# SNRPE – Small nuclear ribonucleoprotein E in Bos taurus

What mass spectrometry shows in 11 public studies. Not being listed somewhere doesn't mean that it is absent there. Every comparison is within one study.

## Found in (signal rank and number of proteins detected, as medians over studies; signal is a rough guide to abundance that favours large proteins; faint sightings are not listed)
- granulosa cells — no. 360 of 4100 (1 study)
- submandibular gland — no. 620 of 3100 (1 study)
- liver — no. 440 of 720 (1 study)
- peripheral blood lymphocytes — no. 1100 of 1900 (1 study)
- blastocyst — no. 1300 of 2300 (1 study)
- corpus luteum — no. 1200 of 1700 (1 study)
- cumulus cells — no. 1400 of 2100 (1 study)
- anterior pituitary — no. 1900 of 3800 (1 study)
- testis — no. 3000 of 4400 (1 study)
- kidney — no. 3400 of 5200 (1 study)

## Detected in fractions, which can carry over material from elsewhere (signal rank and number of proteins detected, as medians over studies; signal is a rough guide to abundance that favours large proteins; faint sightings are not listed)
- endometrium, decellularized extracellular matrix — no. 420 of 1900 (1 study)

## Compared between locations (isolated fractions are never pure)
- Bos taurus decellularized extracellular matrix | endometrium vs oviduct | 1.6-fold higher (n=10)